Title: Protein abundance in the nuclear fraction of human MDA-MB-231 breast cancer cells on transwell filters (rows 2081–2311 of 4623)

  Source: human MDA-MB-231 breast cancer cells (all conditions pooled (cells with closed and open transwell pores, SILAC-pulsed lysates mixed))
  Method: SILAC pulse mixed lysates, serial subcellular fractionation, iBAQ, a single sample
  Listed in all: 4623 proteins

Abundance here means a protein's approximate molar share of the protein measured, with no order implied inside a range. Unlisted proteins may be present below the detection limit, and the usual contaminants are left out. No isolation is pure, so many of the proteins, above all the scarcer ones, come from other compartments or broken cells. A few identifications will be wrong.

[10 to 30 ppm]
Gene	Accession	Known location
ACTR10	Q9NZ32	cytoplasm and cytoskeleton
ACTR1B	P42025	cytoplasm and cytoskeleton
AFAP1	Q8N556	cytoplasm and cytoskeleton
AGPAT1	Q99943	endoplasmic reticulum
AIFM2	Q9BRQ8	lipid droplet and cell membrane
ALDOC	P09972	
AP1G1	O43747	Golgi and cytoplasmic vesicle
AP3M1	Q9Y2T2	Golgi and cytoplasmic vesicle membrane
ARAF	P10398	
ATL3	Q6DD88	endoplasmic reticulum
ATP13A1	Q9HD20	endoplasmic reticulum
ATP6V1C1	P21283	cytoplasmic vesicle and secretory vesicle
ATP6V1D	Q9Y5K8	membrane and cytoplasmic vesicle
ATP6V1H	Q9UI12	cytoplasmic vesicle and clathrin-coated vesicle membrane
AURKA	O14965	cytoplasm and cytoskeleton
AXL	P30530	cell membrane
BAG3	O95817	nucleus and cytoplasm
BET1	O15155	endoplasmic reticulum and Golgi
BTAF1	O14981	nucleus
C8orf33	Q9H7E9	
CAAP1	Q9H8G2	
CALCOCO2	Q13137	cytoplasm and perinuclear region
CCNDBP1	O95273	cytoplasm and nucleus
CCNK	O75909	nucleus
CD55	P08174	cell membrane and secreted
CD74	P04233	cell membrane and endoplasmic reticulum
CDC42EP4	Q9H3Q1	endomembrane system and cytoplasm
CDK11B/CDK11A	P21127	cytoplasm and nucleus
CDK6	Q00534	cytoplasm and nucleus
CENPT	Q96BT3	nucleus and chromosome
CEP170	Q5SW79	cytoplasm and cytoskeleton
CFAP20	Q9Y6A4	nucleus and cytoplasm
CHMP4B	Q9H444	cytoplasm and cytosol
CHMP5	Q9NZZ3	cytoplasm and cytosol
CISD1	Q9NZ45	mitochondrion
CLASP2	O75122	cytoplasm and cytoskeleton
CLPB	Q9H078	mitochondrion
COL13A1	E7EX21	
COL18A1	P39060	secreted and extracellular space
COMMD3	Q9UBI1	cytoplasm and nucleus
COMMD8	Q9NX08	cytoplasm and nucleus
CPT1A	P50416	mitochondrion
CROCC	Q5TZA2	cytoplasm and cytoskeleton
CSNK1A1	P48729	cytoplasm and cytoskeleton
CSNK1E	P49674	cytoplasm and nucleus
CTBP2	P56545	nucleus and synapse
CTDSPL2	Q05D32	
CTNNB1	P35222	cytoplasm and nucleus
CUL2	Q13617	nucleus
DDX31	Q9H8H2	nucleus and nucleolus
DEFA3/DEFA1	P59666	secreted
DHCR24	Q15392	endoplasmic reticulum and Golgi
DNAJC10	Q8IXB1	endoplasmic reticulum
DSG2	Q14126	cell membrane and cell junction
DYNLL2	Q96FJ2	cytoplasm and cytoskeleton
DYNLT1	P63172	Golgi and cytoplasm
ECE1	P42892	cell membrane
EHBP1L1	Q8N3D4	endosome
EIF2B2	P49770	cytoplasm and cytosol
ELMO2	Q96JJ3	cytoplasm and cytosol
ENOPH1	Q9UHY7	cytoplasm and nucleus
ESF1	Q9H501	nucleus and nucleolus
EXOC5	O00471	cytoplasm and midbody
EXOC7	Q9UPT5	cytoplasm and cytosol
FADD	Q13158	cytoplasm
FBLIM1	Q8WUP2	cell junction and focal adhesion
FECH	P22830	mitochondrion
G6PD	P11413	cytoplasm and cytosol
GABPB1	Q06547	nucleus
GATA6	Q92908	nucleus
GEMIN5	Q8TEQ6	nucleus and nucleoplasm
GIT2	Q14161	
GNG10/DNAJC25	P50151	cell membrane
GOLGB1	Q14789	Golgi
GOLIM4	O00461	Golgi and endosome membrane
GOT2	P00505	mitochondrion and cell membrane
GPAT3	Q53EU6	endoplasmic reticulum
GPRC5A	Q8NFJ5	cell membrane and cytoplasmic vesicle membrane
GTF3C4	Q9UKN8	nucleus
GTPBP10	A4D1E9	nucleus and nucleolus
HAT1	O14929	nucleus and mitochondrion
HAUS8	Q9BT25	cytoplasm and cytoskeleton
HDGFL2	Q7Z4V5	nucleus and cytoplasm
IDH2	P48735	mitochondrion
IGF2R	P11717	Golgi and endosome membrane
INTS7	Q9NVH2	nucleus and chromosome
IRF2BP2	Q7Z5L9	cytoplasm and nucleus
JAGN1	Q8N5M9	endoplasmic reticulum
KAT7	O95251	nucleus and chromosome
KIAA1217	Q5T5P2	cytoplasm and cytoskeleton
KIF11	P52732	cytoplasm and cytoskeleton
KIF14	Q15058	nucleus and cytoplasm
KLF16	Q9BXK1	nucleus
LGALS8	O00214	cytoplasmic vesicle and cytoplasm
LMF2	Q9BU23	endoplasmic reticulum
LNPK	Q9C0E8	endoplasmic reticulum
LRCH3	Q96II8	cytoplasm
LSM14B	Q9BX40	cytoplasm and cytoplasmic ribonucleoprotein granule
LUZP1	Q86V48	cytoplasm and cytoskeleton
MAP7D1	Q3KQU3	cytoplasm and cytoskeleton
MARCKS	P29966	cell membrane and cytoplasm
MBD1	Q9UIS9	nucleus and chromosome
MCM3AP	O60318	nucleus and nuclear pore complex
MDN1	Q9NU22	nucleus and nucleolus
ME2	P23368	mitochondrion
MED17	Q9NVC6	nucleus
MED9	Q9NWA0	nucleus
MICAL2	O94851	nucleus and cytoplasm
MID1	O15344	cytoplasm and cytoskeleton
MORC3	Q14149	nucleus and nucleoplasm
MRPL14	Q6P1L8	mitochondrion
MRPL43	Q8N983	mitochondrion
MRPL44	Q9H9J2	mitochondrion
MRPL48	Q96GC5	mitochondrion
MRPS12	O15235	mitochondrion
MRPS14	O60783	mitochondrion
MRPS34	P82930	mitochondrion
NAA15	Q9BXJ9	cytoplasm and nucleus
NAA25	Q14CX7	cytoplasm
NCBP3	Q53F19	nucleus and cytoplasm
NCEH1	Q6PIU2	cell membrane and microsome
NDUFS7	O75251	mitochondrion
NDUFS8	O00217	mitochondrion
NDUFV2	P19404	mitochondrion
NHLRC2	Q8NBF2	cytoplasm and cytosol
NLE1	Q9NVX2	nucleus and nucleolus
NMNAT1	Q9HAN9	nucleus
NOSIP	Q9Y314	cytoplasm and nucleus
NRP1	O14786	secreted and mitochondrion
NSD2	O96028	nucleus and chromosome
NSRP1	Q9H0G5	nucleus
ORC3	Q9UBD5	nucleus and chromosome
ORC5	O43913	nucleus and chromosome
OTULIN	Q96BN8	cytoplasm
PACS1	Q6VY07	Golgi
PAK1IP1	Q9NWT1	nucleus and nucleolus
PDIA5	Q14554	endoplasmic reticulum
PEX11B	O96011	peroxisome
PHC2	Q8IXK0	nucleus
PHF14	O94880	nucleus and chromosome
PHLDA1	Q8WV24	cytoplasm and cytoplasmic vesicle
PKN2	Q16513	cytoplasm and nucleus
PNKD	Q8N490	cell membrane and mitochondrion
POLR2I	P36954	nucleus and nucleolus
POLR2J	P52435	nucleus
PPP6C	O00743	mitochondrion and cytoplasm
PRKAA1	Q13131	cytoplasm and nucleus
PRPS1	P60891	
PSMB10	P40306	cytoplasm and nucleus
PTPN12	Q05209	cytoplasm and cell junction
PTPN2	P17706	endoplasmic reticulum and nucleus
PTPN23	Q9H3S7	nucleus and cytoplasm
PTRH1	Q86Y79	
RAB3GAP2	Q9H2M9	cytoplasm and endoplasmic reticulum
RABL3	Q5HYI8	
RAPH1	Q70E73	cell membrane and cell projection
RBFOX2	O43251	nucleus and cytoplasm
RBM12	Q9NTZ6	nucleus
RBM26	Q5T8P6	
RBM6	P78332	nucleus
RCC1L	Q96I51	mitochondrion
RDH14	Q9HBH5	
RIMOC1	A6NDU8	cytoplasm and cytosol
RPL22L1	Q6P5R6	
RRAS2	P62070	cell membrane and Golgi
RRP36	Q96EU6	nucleus and nucleolus
RSRC1	Q96IZ7	nucleus and cytoplasm
RUNX2	Q13950	nucleus and cytoplasm
SCAF11	Q99590	nucleus
SCAF8	Q9UPN6	nucleus
SEC23B	Q15437	cytoplasmic vesicle and copii-coated vesicle membrane
SEPHS1	P49903	cell membrane and nucleus
SEPTIN6	Q14141	cytoplasm and cytoskeleton
SGPL1	O95470	endoplasmic reticulum
SLC25A13	Q9UJS0	mitochondrion
SLC25A4	P12235	mitochondrion and membrane
SLC29A1	Q99808	basolateral cell membrane and apical cell membrane
SMC6	Q96SB8	nucleus and chromosome
SMN1	Q16637	nucleus and gem
SMTN	P53814	cytoplasm and cytoskeleton
SNRNP27	Q8WVK2	nucleus
SNX5	Q9Y5X3	endosome and early endosome
SPECC1L	Q69YQ0	cytoplasm and cytoskeleton
SRSF8	Q9BRL6	nucleus
STAMBPL1	Q96FJ0	
STEAP3	Q658P3	endosome membrane
STX7	O15400	early endosome membrane
STXBP1	P61764	cytoplasm and cytosol
SUGT1	Q9Y2Z0	cytoplasm and nucleus
SYNE3	Q6ZMZ3	nucleus and rough endoplasmic reticulum
SYNM	O15061	cytoplasm and cytoskeleton
TARS2	Q9BW92	mitochondrion
TBC1D15	Q8TC07	cytoplasm
TBCC	Q15814	cytoplasm
TBK1	Q9UHD2	cytoplasm
TBRG4	Q969Z0	mitochondrion
TERF2	Q15554	nucleus and chromosome
TIMM9	Q9Y5J7	mitochondrion
TMED9	Q9BVK6	endoplasmic reticulum and Golgi
TMEM11	P17152	mitochondrion
TMEM123	Q8N131	membrane
TMEM214	Q6NUQ4	endoplasmic reticulum
TOLLIP	Q9H0E2	cytoplasm and endosome
TOMM6	Q96B49	mitochondrion
TP53RK	Q96S44	cytoplasm and nucleus
TRIM33	H0Y612	
TRIOBP	Q9H2D6	nucleus and cytoplasm
TRIP12	Q14669	nucleus and nucleoplasm
TRIP6	Q15654	cytoplasm and cytoskeleton
UBA6	A0AVT1	
UBE2D1	P51668	cytoplasm
UBE2E2	Q96LR5	
UBE2O	Q9C0C9	cytoplasm and nucleus
UBE2Q1	Q7Z7E8	nucleus and cell projection
UBLCP1	Q8WVY7	nucleus
UBXN1	Q04323	cytoplasm
UCHL5	Q9Y5K5	cytoplasm and nucleus
UCK2	Q9BZX2	
UFM1	P61960	nucleus and cytoplasm
VAMP2	P63027	cytoplasmic vesicle and secretory vesicle
WASL	O00401	cytoplasm and cytoskeleton
WDR33	Q9C0J8	nucleus
WDR89	Q96FK6	
YARS2	Q9Y2Z4	mitochondrion
YIPF5	Q969M3	endoplasmic reticulum and Golgi
YTHDF2	Q9Y5A9	cytoplasm and cytosol
ZMAT2	Q96NC0	nucleus
ZMYND8	Q9ULU4	nucleus and chromosome
ZNF346	Q9UL40	nucleus and nucleolus
ZNF638	Q14966	nucleus
ZNF787	Q6DD87	nucleus